**PF3D7_1341200, 60S ribosomal protein L18a, Plasmodium falciparum**

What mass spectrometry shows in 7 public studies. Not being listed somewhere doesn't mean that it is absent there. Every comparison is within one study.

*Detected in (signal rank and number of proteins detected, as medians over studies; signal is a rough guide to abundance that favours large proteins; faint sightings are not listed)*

- gametocytes: #97 of 4300 (1 study)
- asexual blood stage (Plasmodium falciparum with Homo sapiens): #200 of 5900 (1 study)
- cultured cells: #160 of 3500 (3 studies, 68 to 230)
- stage V gametocytes: #160 of 2300 (1 study)
- cultured cells (Plasmodium falciparum with Homo sapiens): #190 of 2500 (1 study)

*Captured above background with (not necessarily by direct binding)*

- PfAP2-P-3HA pull-down vs control pull-down, in anti-HA immunoprecipitates from Plasmodium falciparum DiCre clone II3 parasites in human erythrocytes at 16 h post-invasion: 2.1x (n=3)